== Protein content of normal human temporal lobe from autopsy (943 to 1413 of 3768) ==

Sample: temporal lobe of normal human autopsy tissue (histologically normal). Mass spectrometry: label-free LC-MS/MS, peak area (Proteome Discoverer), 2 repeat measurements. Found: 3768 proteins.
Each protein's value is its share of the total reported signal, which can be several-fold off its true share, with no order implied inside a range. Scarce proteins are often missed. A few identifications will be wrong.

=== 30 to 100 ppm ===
- ABHD10 Palmitoyl-protein thioesterase ABHD10, mitochondrial
- ABI2 Abl interactor 2
- ABR Active breakpoint cluster region-related protein
- ABRACL Costars family protein ABRACL
- ACAA1 3-ketoacyl-CoA thiolase, peroxisomal
- ACADVL Very long-chain specific acyl-CoA dehydrogenase, mitochondrial
- ACOT1 Acyl-coenzyme A thioesterase 1
- ACOT9 Acyl-coenzyme A thioesterase 9, mitochondrial
- ACSL3 Fatty acid CoA ligase Acsl3
- ACSL4 Long-chain-fatty-acid--CoA ligase 4
- ACSL6 Long-chain-fatty-acid--CoA ligase 6
- ACYP1 Acylphosphatase-1
- ACYP2 Acylphosphatase-2
- ADAP1 Arf-GAP with dual PH domain-containing protein 1
- ADIRF Adipogenesis regulatory factor
- ADSS2 Adenylosuccinate synthetase isozyme 2
- AGK Acylglycerol kinase, mitochondrial
- AHNAK Neuroblast differentiation-associated protein AHNAK
- AKR1A1 Aldo-keto reductase family 1 member A1
- AKR1B15 Aldo-keto reductase family 1 member B15
- AKR7A3 Aldo-keto reductase family 7 member A3
- ALAD Delta-aminolevulinic acid dehydratase
- ALCAM CD166 antigen
- ALDH1L2 Mitochondrial 10-formyltetrahydrofolate dehydrogenase
- ANP32A Acidic leucine-rich nuclear phosphoprotein 32 family member A
- ANXA1 Annexin A1
- ANXA2 Annexin A2
- AP1G1 AP-1 complex subunit gamma-1
- AP1G2 AP-1 complex subunit gamma-like 2
- AP1M1 AP-1 complex subunit mu-1
- AP1M2 AP-1 complex subunit mu-2
- AP3M2 AP-3 complex subunit mu-2
- AP3S1 AP-3 complex subunit sigma-1
- APEH Acylamino-acid-releasing enzyme
- APLP1 Amyloid beta precursor like protein 1
- ARPC2 Actin-related protein 2/3 complex subunit 2
- ARPC3 Actin-related protein 2/3 complex subunit 3
- ARRB1 Beta-arrestin-1
- ASAH1 Acid ceramidase
- ASPA Aspartoacylase
- ASRGL1 Isoaspartyl peptidase/L-asparaginase
- ATP5F1E ATP synthase F(1) complex subunit epsilon, mitochondrial
- ATP6AP2 Renin receptor
- ATP6V0A2 V-type proton ATPase 116 kDa subunit a 2
- ATP6V0A4 V-type proton ATPase 116 kDa subunit a 4
- AUH Methylglutaconyl-CoA hydratase, mitochondrial
- BABAM2 BRISC and BRCA1-A complex member 2
- BCAP31 B-cell receptor-associated protein 31
- BCAS1 Breast carcinoma-amplified sequence 1
- BGN Biglycan
- BLVRB Flavin reductase (NADPH)
- BMP2K BMP-2-inducible protein kinase
- BROX BRO1 domain-containing protein BROX
- C2CD2L Phospholipid transfer protein C2CD2L
- C3 Complement C3
- CAB39 Calcium-binding protein 39
- CAB39L Calcium-binding protein 39-like
- CACNA2D1 Voltage-dependent calcium channel subunit alpha-2/delta-1
- CACNB1 Voltage-dependent L-type calcium channel subunit beta-1
- CACNB3 Voltage-dependent L-type calcium channel subunit beta-3
- CACNB4 Voltage-dependent L-type calcium channel subunit beta-4
- CADM1 Cell adhesion molecule 1
- CADM4 Cell adhesion molecule 4
- CADPS2 Calcium-dependent secretion activator 2
- CALML3 Calmodulin-like protein 3
- CAPN1 Calpain-1 catalytic subunit
- CARM1 Histone-arginine methyltransferase CARM1
- CARS1 Cysteine--tRNA ligase, cytoplasmic
- CASKIN1 Caskin-1
- CCDC6 Coiled-coil domain-containing protein 6
- CCT6B T-complex protein 1 subunit zeta-2
- CD200 OX-2 membrane glycoprotein
- CD99L2 CD99 antigen-like protein 2
- CDC37 Hsp90 co-chaperone Cdc37
- CDK14 Cyclin-dependent kinase 14
- CDK17 Cyclin-dependent kinase 17
- CDK18 Cyclin-dependent kinase 18
- CDS2 Phosphatidate cytidylyltransferase 2
- CHGB Secretogranin-1
- CHL1 Neural cell adhesion molecule L1-like protein
- CHORDC1 Cysteine and histidine-rich domain-containing protein 1
- CKAP5 Cytoskeleton-associated protein 5
- CLASP1 CLIP-associating protein 1
- CLASP2 CLIP-associating protein 2
- CLIC1 Chloride intracellular channel protein 1
- CLVS1 Clavesin-1
- CLVS2 Clavesin-2
- CMPK1 UMP-CMP kinase
- CNTNAP2 Contactin-associated protein-like 2
- COA3 Cytochrome c oxidase assembly factor 3 homolog, mitochondrial
- COMT Catechol O-methyltransferase
- COPS3 COP9 signalosome complex subunit 3
- COPS4 COP9 signalosome complex subunit 4
- COPS6 COP9 signalosome complex subunit 6
- COPS7A COP9 signalosome complex subunit 7a
- CORO1C Coronin-1C
- CORO2B Coronin-2B
- COX7A1 Cytochrome c oxidase subunit 7A1, mitochondrial
- COX7A2L Cytochrome c oxidase subunit 7A2-like, mitochondrial
- CPE Carboxypeptidase E
- CPNE2 Copine-2
- CPNE3 Copine-3
- CPNE4 Copine-4
- CPNE5 Copine-5
- CPNE7 Copine-7
- CRIM1 Cysteine-rich motor neuron 1 protein
- CSE1L Exportin-2
- CSNK2B Casein kinase II subunit beta
- CST3 Cystatin-C
- CTBP1 C-terminal-binding protein 1
- CTNNA1 Catenin alpha-1
- CTNND2 Catenin delta-2
- CTSB Cathepsin B
- CUL3 Cullin-3
- CYRIA CYFIP-related Rac1 interactor A
- CYTH1 Cytohesin-1
- CYTH3 Cytohesin-3
- DARS1 Aspartate--tRNA ligase, cytoplasmic
- DCLK2 Serine/threonine-protein kinase DCLK2
- DCTN4 Dynactin subunit 4
- DDAH2 Putative hydrolase DDAH2
- DDB1 DNA damage-binding protein 1
- DDX1 ATP-dependent RNA helicase DDX1
- DDX17 Probable ATP-dependent RNA helicase DDX17
- DDX39B Spliceosome RNA helicase DDX39B
- DDX3X ATP-dependent RNA helicase DDX3X
- DDX5 Probable ATP-dependent RNA helicase DDX5
- DGLUCY D-glutamate cyclase, mitochondrial
- DHX9 ATP-dependent RNA helicase A
- DIRAS2 GTP-binding protein Di-Ras2
- DNAJA1 DnaJ homolog subfamily A member 1
- DNAJA2 DnaJ homolog subfamily A member 2
- DNAJB4 DnaJ homolog subfamily B member 4
- DYNC1I1 Cytoplasmic dynein 1 intermediate chain 1
- DYNC1LI1 Cytoplasmic dynein 1 light intermediate chain 1
- DYNLRB1 Dynein light chain roadblock-type 1
- ECH1 Delta(3,5)-Delta(2,4)-dienoyl-CoA isomerase, mitochondrial
- EEF1D Elongation factor 1-delta
- EIF2A Eukaryotic translation initiation factor 2A
- EIF4A3 Eukaryotic initiation factor 4A-III
- ELOB Elongin-B
- ENDOD1 Endonuclease domain-containing 1 protein
- EPDR1 Mammalian ependymin-related protein 1
- EPHX1 Epoxide hydrolase 1
- EPN1 Epsin-1
- EPRS1 Bifunctional glutamate/proline--tRNA ligase
- EPS15L1 Epidermal growth factor receptor substrate 15-like 1
- ERLIN1 Erlin-1
- ESYT1 Extended synaptotagmin-1
- ETFB Electron transfer flavoprotein subunit beta
- FABP3 Fatty acid-binding protein, heart
- FAHD1 Oxaloacetate tautomerase FAHD1, mitochondrial
- FAHD2A Oxaloacetate tautomerase FAHD2A, mitochondrial
- FARP1 FERM, ARHGEF and pleckstrin domain-containing protein 1
- FGF12 Fibroblast growth factor 12
- FKBP2 Peptidyl-prolyl cis-trans isomerase FKBP2
- FKBP3 Peptidyl-prolyl cis-trans isomerase FKBP3
- FN3K Fructosamine-3-kinase
- FYN Tyrosine-protein kinase Fyn
- G6PD Glucose-6-phosphate 1-dehydrogenase
- GABARAPL2 Gamma-aminobutyric acid receptor-associated protein-like 2
- GABRB1 Gamma-aminobutyric acid receptor subunit beta-1
- GABRB2 Gamma-aminobutyric acid receptor subunit beta-2
- GABRB3 Gamma-aminobutyric acid receptor subunit beta-3
- GALK1 Galactokinase
- GARS1 Glycine--tRNA ligase
- GATD1 Glutamine amidotransferase-like class 1 domain-containing protein 1
- GDAP1L1 Ganglioside-induced differentiation-associated protein 1-like 1
- GIT1 ARF GTPase-activating protein GIT1
- GIT2 ARF GTPase-activating protein GIT2
- GLS2 Glutaminase liver isoform, mitochondrial
- GNA11 Guanine nucleotide-binding protein subunit alpha-11
- GNB5 Guanine nucleotide-binding protein subunit beta-5
- GNG7 Guanine nucleotide-binding protein G(I)/G(S)/G(O) subunit gamma-7
- GNL1 Guanine nucleotide-binding protein-like 1
- GNPDA2 Glucosamine-6-phosphate deaminase 2
- GPD1L Glycerol-3-phosphate dehydrogenase 1-like protein
- GPM6B Neuronal membrane glycoprotein M6-b
- GPRIN1 G protein-regulated inducer of neurite outgrowth 1
- GPX1 Glutathione peroxidase 1
- GRB2 Growth factor receptor-bound protein 2
- GRIA3 Glutamate receptor 3
- GRIA4 Glutamate receptor 4
- GSK3A Glycogen synthase kinase-3 alpha
- GSR Glutathione reductase, mitochondrial
- GYG1 Glycogenin-1
- H2BC19P Putative histone H2B type 2-D
- HADHB Trifunctional enzyme subunit beta, mitochondrial
- HAPLN1 Hyaluronan and proteoglycan link protein 1
- HAPLN4 Hyaluronan and proteoglycan link protein 4
- HDHD2 Haloacid dehalogenase-like hydrolase domain-containing protein 2
- HEBP1 Heme-binding protein 1
- HGS Hepatocyte growth factor-regulated tyrosine kinase substrate
- HIBADH 3-hydroxyisobutyrate dehydrogenase, mitochondrial
- HINT2 Adenosine 5'-monophosphoramidase HINT2
- HINT3 Adenosine 5'-monophosphoramidase HINT3
- HNRNPF Heterogeneous nuclear ribonucleoprotein F
- HNRNPH3 Heterogeneous nuclear ribonucleoprotein H3
- HNRNPL Heterogeneous nuclear ribonucleoprotein L
- HOMER1 Homer protein homolog 1
- HP1BP3 Heterochromatin protein 1-binding protein 3
- HPRT1 Hypoxanthine-guanine phosphoribosyltransferase
- HSD17B12 Very-long-chain 3-oxoacyl-CoA reductase
- HSD17B4 Peroxisomal multifunctional enzyme type 2
- HYOU1 Hypoxia up-regulated protein 1
- IDH1 Isocitrate dehydrogenase [NADP] cytoplasmic
- IGHG4 Immunoglobulin heavy constant gamma 4
- IGLC2 Immunoglobulin lambda constant 2
- IGLC7 Immunoglobulin lambda constant 7
- IGLL5 Immunoglobulin lambda-like polypeptide 5
- ILF2 Interleukin enhancer-binding factor 2
- IQSEC1 IQ motif and SEC7 domain-containing protein 1
- IQSEC2 IQ motif and SEC7 domain-containing protein 2
- IQSEC3 IQ motif and SEC7 domain-containing protein 3
- ISOC1 Isochorismatase domain-containing protein 1
- ISOC2 Isochorismatase domain-containing protein 2
- ITPKA Inositol-trisphosphate 3-kinase A
- ITSN2 Intersectin-2
- KCNAB2 Voltage-gated potassium channel subunit beta-2
- KCTD12 BTB/POZ domain-containing protein KCTD12
- KCTD16 BTB/POZ domain-containing protein KCTD16
- KGD4 Alpha-ketoglutarate dehydrogenase component 4
- KHSRP Far upstream element-binding protein 2
- KIF2A Kinesin-like protein KIF2A
- KLC1 Kinesin light chain 1
- KLC2 Kinesin light chain 2
- KLC4 Kinesin light chain 4
- KRT1 Keratin, type II cytoskeletal 1
- LGALSL Galectin-related protein
- LIN7A Protein lin-7 homolog A
- LIN7C Protein lin-7 homolog C
- LMNA Prelamin-A/C
- LMNB2 Lamin-B2
- LONP1 Lon protease homolog, mitochondrial
- LRPPRC Leucine-rich PPR motif-containing protein, mitochondrial
- LRRC57 Leucine-rich repeat-containing protein 57
- LTA4H Leukotriene A-4 hydrolase
- MACF1 Microtubule-actin cross-linking factor 1, isoforms 1/2/3/4/5
- MACROH2A1 Core histone macro-H2A.1
- MAOA Amine oxidase [flavin-containing] A
- MAP1LC3A Microtubule-associated protein 1 light chain 3 alpha
- MAP3K3 Mitogen-activated protein kinase kinase kinase 3
- MAP4 Microtubule-associated protein 4
- MAPK12 Mitogen-activated protein kinase 12
- MAPK14 Mitogen-activated protein kinase 14
- MAPK8 Mitogen-activated protein kinase 8
- MAPK9 Mitogen-activated protein kinase 9
- MAPRE1 Microtubule-associated protein RP/EB family member 1
- MAT1A S-adenosylmethionine synthase isoform type-1
- MGLL Monoglyceride lipase
- MLC1 Membrane protein MLC1
- MRAS Ras-related protein M-Ras
- MT-ATP8 ATP synthase F(0) complex subunit 8
- MTX2 Metaxin-2
- MYBBP1A Myb-binding protein 1A
- MYDGF Myeloid-derived growth factor
- MYH15 Myosin-15
- MYL12A Myosin regulatory light chain 12A
- MYL6B Myosin light chain 6B
- MYL9 Myosin regulatory light polypeptide 9
- MYLK Myosin light chain kinase, smooth muscle
- MYLK2 Myosin light chain kinase 2, skeletal/cardiac muscle
- MYLK3 Myosin light chain kinase 3
- MYO5C Unconventional myosin-Vc
- NADK2 NAD kinase 2, mitochondrial
- NAMPT Nicotinamide phosphoribosyltransferase
- NANS N-acetylneuraminate-9-phosphate synthase
- NAP1L4 Nucleosome assembly protein 1-like 4
- NAXD ATP-dependent (S)-NAD(P)H-hydrate dehydratase
- NCKAP1 Nck-associated protein 1
- NCL Nucleolin
- NDRG3 Protein NDRG3
- NDRG4 Protein NDRG4
- NDUFA7 NADH dehydrogenase [ubiquinone] 1 alpha subcomplex subunit 7
- NDUFB11 NADH dehydrogenase [ubiquinone] 1 beta subcomplex subunit 11, mitochondrial
- NDUFB3 NADH dehydrogenase [ubiquinone] 1 beta subcomplex subunit 3
- NDUFB8 NADH dehydrogenase [ubiquinone] 1 beta subcomplex subunit 8, mitochondrial
- NDUFS4 NADH dehydrogenase [ubiquinone] iron-sulfur protein 4, mitochondrial
- NECAP1 Adaptin ear-binding coat-associated protein 1
- NHERF1 Na(+)/H(+) exchange regulatory cofactor NHE-RF1
- NOVA1 RNA-binding protein Nova-1
- NOVA2 RNA-binding protein Nova-2
- NPM1 Nucleophosmin
- NPTXR Neuronal pentraxin receptor
- NRXN1 Neurexin-1
- NTM Neurotrimin
- NTRK2 BDNF/NT-3 growth factors receptor
- OMG Oligodendrocyte-myelin glycoprotein
- P4HB Protein disulfide-isomerase
- PABPC4 Polyadenylate-binding protein 4
- PAFAH1B2 Platelet-activating factor acetylhydrolase IB subunit alpha2
- PALS2 Protein PALS2
- PCCB Propionyl-CoA carboxylase beta chain, mitochondrial
- PCDH1 Protocadherin-1
- PDCD5 Programmed cell death protein 5
- PDCD6 Programmed cell death protein 6
- PDE1A Dual specificity calcium/calmodulin-dependent 3',5'-cyclic nucleotide phosphodiesterase 1A
- PDE1B Dual specificity calcium/calmodulin-dependent 3',5'-cyclic nucleotide phosphodiesterase 1B
- PDHA2 Pyruvate dehydrogenase E1 component subunit alpha, testis-specific form, mitochondrial
- PDHX Pyruvate dehydrogenase protein X component, mitochondrial
- PFDN1 Prefoldin subunit 1
- PFDN5 Prefoldin subunit 5
- PI4KA Phosphatidylinositol 4-kinase alpha
- PIP4K2C Phosphatidylinositol 5-phosphate 4-kinase type-2 gamma
- PITPNA Phosphatidylinositol transfer protein alpha isoform
- PITPNB Phosphatidylinositol transfer protein beta isoform
- PKD1L1 Polycystin-1-like protein 1
- PLPP3 Phospholipid phosphatase 3
- PLXNA1 Plexin-A1
- PLXNA4 Plexin-A4
- PNPO Pyridoxine-5'-phosphate oxidase
- PPFIA1 Liprin-alpha-1
- PPFIA3 Liprin-alpha-3
- PPP1R14A Protein phosphatase 1 regulatory subunit 14A
- PPP2R2C Serine/threonine-protein phosphatase 2A 55 kDa regulatory subunit B gamma isoform
- PPP2R2D Serine/threonine-protein phosphatase 2A 55 kDa regulatory subunit B delta isoform
- PPP2R5B Serine/threonine-protein phosphatase 2A 56 kDa regulatory subunit beta isoform
- PPP2R5C Serine/threonine-protein phosphatase 2A 56 kDa regulatory subunit gamma isoform
- PPP2R5D Serine/threonine-protein phosphatase 2A 56 kDa regulatory subunit delta isoform
- PPP2R5E Serine/threonine-protein phosphatase 2A 56 kDa regulatory subunit epsilon isoform
- PPP5C Serine/threonine-protein phosphatase 5
- PRDX4 Peroxiredoxin-4
- PREPL Prolyl endopeptidase-like
- PRKCE Protein kinase C epsilon type
- PRKCSH Glucosidase 2 subunit beta
- PRNP Major prion protein
- PRPSAP2 Phosphoribosyl pyrophosphate synthase-associated protein 2
- PSMA1 Proteasome subunit alpha type-1
- PSMA2 Proteasome subunit alpha type-2
- PSMA6 Proteasome subunit alpha type-6
- PSMA7 Proteasome subunit alpha type-7
- PSMB1 Proteasome subunit beta type-1
- PSMB5 Proteasome subunit beta type-5
- PSMB6 Proteasome subunit beta type-6
- PSMC1 26S proteasome regulatory subunit 4
- PSMC2 26S proteasome regulatory subunit 7
- PSMC5 26S proteasome regulatory subunit 8
- PSMC6 26S proteasome regulatory subunit 10B
- PSMD1 26S proteasome non-ATPase regulatory subunit 1
- PSMD11 26S proteasome non-ATPase regulatory subunit 11
- PSMD2 26S proteasome non-ATPase regulatory subunit 2
- PSMD3 26S proteasome non-ATPase regulatory subunit 3
- PSMD4 26S proteasome non-ATPase regulatory subunit 4
- PSMD6 26S proteasome non-ATPase regulatory subunit 6
- PSPC1 Paraspeckle component 1
- PTPRS Receptor-type tyrosine-protein phosphatase S
- PTRHD1 Putative peptidyl-tRNA hydrolase PTRHD1
- RAB21 Ras-related protein Rab-21
- RAB22A Ras-related protein Rab-22A
- RAB23 Ras-related protein Rab-23
- RAB27B Ras-related protein Rab-27B
- RAB31 Ras-related protein Rab-31
- RACK1 Small ribosomal subunit protein RACK1
- RAD23B UV excision repair protein RAD23 homolog B
- RAP1GAP Rap1 GTPase-activating protein 1
- RBMX RNA-binding motif protein, X chromosome
- RBMXL1 RNA binding motif protein, X-linked-like-1
- REEP2 Receptor expression-enhancing protein 2
- RELCH RAB11-binding protein RELCH
- RGS6 Regulator of G-protein signaling 6
- RGS7 Regulator of G-protein signaling 7
- RMDN3 Regulator of microtubule dynamics protein 3
- ROCK2 Rho-associated protein kinase 2
- RPA2 Replication protein A 32 kDa subunit
- RPE Ribulose-phosphate 3-epimerase
- RPH3A Rabphilin-3A
- RPL10A Large ribosomal subunit protein uL1
- RPL11 Large ribosomal subunit protein uL5
- RPL13 Large ribosomal subunit protein eL13
- RPL14 Large ribosomal subunit protein eL14
- RPL23A Large ribosomal subunit protein uL23
- RPL27 Large ribosomal subunit protein eL27
- RPL29 Large ribosomal subunit protein eL29
- RPL38 Large ribosomal subunit protein eL38
- RPL6 Large ribosomal subunit protein eL6
- RPL7A Large ribosomal subunit protein eL8
- RPLP0 Large ribosomal subunit protein uL10
- RPN1 Dolichyl-diphosphooligosaccharide--protein glycosyltransferase subunit 1
- RPS13 Small ribosomal subunit protein uS15
- RPS16 Small ribosomal subunit protein uS9
- RPS2 Small ribosomal subunit protein uS5
- RPS20 Small ribosomal subunit protein uS10
- RPS3 Small ribosomal subunit protein uS3
- RPS3A Small ribosomal subunit protein eS1
- RPS6KA1 Ribosomal protein S6 kinase alpha-1
- RPS6KA3 Ribosomal protein S6 kinase alpha-3
- RPS8 Small ribosomal subunit protein eS8
- RTCA RNA 3'-terminal phosphate cyclase
- RTCB RNA-splicing ligase RtcB homolog
- RYR2 Ryanodine receptor 2
- S100A6 Protein S100-A6
- SAA2 Serum amyloid A-2 protein
- SAMM50 Sorting and assembly machinery component 50 homolog
- SARS2 Serine--tRNA ligase, mitochondrial
- SCAMP1 Secretory carrier-associated membrane protein 1
- SCCPDH Saccharopine dehydrogenase-like oxidoreductase
- SCG2 Secretogranin-2
- SCG3 Secretogranin-3
- SCG5 Neuroendocrine protein 7B2
- SCN2A Sodium channel protein type 2 subunit alpha
- SCN4A Sodium channel protein type 4 subunit alpha
- SCO1 Protein SCO1 homolog, mitochondrial
- SCOC Short coiled-coil protein
- SEC22B Vesicle-trafficking protein SEC22b
- SERPINA3 Alpha-1-antichymotrypsin
- SET Protein SET
- SGIP1 SH3-containing GRB2-like protein 3-interacting protein 1
- SGTA Small glutamine-rich tetratricopeptide repeat-containing protein alpha
- SHANK3 SH3 and multiple ankyrin repeat domains protein 3
- SIRPG Signal-regulatory protein gamma
- SLC17A6 Vesicular glutamate transporter 2
- SLC1A4 Neutral amino acid transporter A
- SLC2A1 Solute carrier family 2, facilitated glucose transporter member 1
- SLC44A2 Choline transporter-like protein 2
- SLC4A4 Electrogenic sodium bicarbonate cotransporter 1
- SLC7A5 Large neutral amino acids transporter small subunit 1
- SLC8A2 Sodium/calcium exchanger 2
- SMTNL1 Smoothelin-like protein 1
- SNPH Syntaphilin
- SNRPGP15 Putative small nuclear ribonucleoprotein G-like protein 15
- SNTA1 Alpha-1-syntrophin
- SNX12 Sorting nexin-12
- SNX3 Sorting nexin-3
- SNX4 Sorting nexin-4
- SRCIN1 SRC kinase signaling inhibitor 1
- SRSF7 Serine/arginine-rich splicing factor 7
- STK39 STE20/SPS1-related proline-alanine-rich protein kinase
- STOML2 Stomatin-like protein 2, mitochondrial
- STXBP5 Syntaxin-binding protein 5
- SUGT1 Protein SGT1 homolog
- SULT4A1 Sulfotransferase 4A1
- SURF4 Surfeit locus protein 4
- SVIP Small VCP/p97-interacting protein
- SYNCRIP Heterogeneous nuclear ribonucleoprotein Q
- SYPL1 Synaptophysin-like protein 1
- TIMM13 Mitochondrial import inner membrane translocase subunit Tim13
- TIMM9 Mitochondrial import inner membrane translocase subunit Tim9
- TLN1 Talin-1
- TLN2 Talin-2
- TMEM205 Transmembrane protein 205
- TMEM30A Cell cycle control protein 50A
- TMEM33 Transmembrane protein 33
- TNNC2 Troponin C, skeletal muscle
- TOLLIP Toll-interacting protein
- TOM1L2 TOM1-like protein 2
- TPD52L2 Tumor protein D54
- TPRG1L Tumor protein p63-regulated gene 1-like protein
- TTYH1 Protein tweety homolog 1
- TWF2 Twinfilin-2
- TXNDC17 Thioredoxin domain-containing protein 17
- TXNL1 Thioredoxin-like protein 1
- UBE2O (E3-independent) E2 ubiquitin-conjugating enzyme
- UBQLN2 Ubiquilin-2
- UBQLN4 Ubiquilin-4
- UFM1 Ubiquitin-fold modifier 1
- UQCR10 Cytochrome b-c1 complex subunit 9
- UQCRB Cytochrome b-c1 complex subunit 7
- USP14 Ubiquitin carboxyl-terminal hydrolase 14
- USP7 Ubiquitin carboxyl-terminal hydrolase 7
- VAMP1 Vesicle-associated membrane protein 1
- VAT1 Synaptic vesicle membrane protein VAT-1 homolog
- VCL Vinculin
- VTA1 Vacuolar protein sorting-associated protein VTA1 homolog
- WARS1 Tryptophan--tRNA ligase, cytoplasmic
- WDR47 WD repeat-containing protein 47
- XPNPEP1 Xaa-Pro aminopeptidase 1
- XPO1 Exportin-1
- XRCC5 X-ray repair cross-complementing protein 5
- XRCC6 X-ray repair cross-complementing protein 6
- YARS1 Tyrosine--tRNA ligase, cytoplasmic
- YES1 Tyrosine-protein kinase Yes